== PF3D7_1017600 Inhibitor of growth protein N-terminal histone-binding domain-containing protein, Plasmodium falciparum [Q8IJM3] ==

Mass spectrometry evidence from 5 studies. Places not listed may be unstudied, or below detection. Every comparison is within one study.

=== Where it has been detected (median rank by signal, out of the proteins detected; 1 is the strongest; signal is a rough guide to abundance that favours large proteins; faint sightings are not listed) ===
cultured cells (Plasmodium falciparum with Homo sapiens)	no. 1500 of 2500 (1 study)
cultured cells	no. 1900 of 3800 (2 studies, 1300 to 2600)
asexual blood stage (Plasmodium falciparum with Homo sapiens)	no. 2600 of 5900 (1 study)
gametocytes	no. 2500 of 4300 (1 study)

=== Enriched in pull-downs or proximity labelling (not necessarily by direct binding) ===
BDP1-GFP pull-down vs control beads, in GFP-trap pull-downs from nuclear extract of mixed-stage asexual Plasmodium falciparum 3D7 parasites: 5.3x (n=4)
PF3D7_0306100-GFP pull-down vs control beads, in GFP-trap pull-downs from nuclear extract of mixed-stage asexual Plasmodium falciparum 3D7 parasites: 11x (n=4)
PF3D7_1451200-GFP pull-down vs control beads, in GFP-trap pull-downs from nuclear extract of mixed-stage asexual Plasmodium falciparum 3D7 parasites: 11x (n=4)